**TRIP10 (Thyroid hormone receptor interactor 10), Chlorocebus sabaeus**

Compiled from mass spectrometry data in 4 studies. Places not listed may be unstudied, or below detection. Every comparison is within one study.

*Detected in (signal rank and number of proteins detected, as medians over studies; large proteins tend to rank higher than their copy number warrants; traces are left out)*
- Vero E6 cells	#1100 of 5100 (2 studies, 770 to 1400)
- COS-7 cells	#1700 of 7900 (1 study)
- Vero E6 cells (Chlorocebus sabaeus with Severe acute respiratory syndrome coronavirus 2)	#1400 of 4400 (3 studies, 870 to 1500)